NP_001090953.1 (cytochrome c oxidase subunit 7A2, mitochondrial), Sus scrofa

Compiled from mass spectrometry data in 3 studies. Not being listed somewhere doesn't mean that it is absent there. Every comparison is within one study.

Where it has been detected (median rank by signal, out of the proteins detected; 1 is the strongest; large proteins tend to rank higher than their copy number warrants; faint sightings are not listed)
• heart: #560 of 1700 (1 study)
• skeletal muscle: #530 of 1400 (1 study)
• skeletal muscle (upper arm): #600 of 1600 (1 study)
• skeletal muscle (thigh): #710 of 1700 (1 study)
• muscle satellite cells: #1400 of 2700 (1 study)

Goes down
• DMD exon 52 deletion vs wild type, younger than 1 week [skeletal muscle of domestic pigs]: 2.1x (n=4)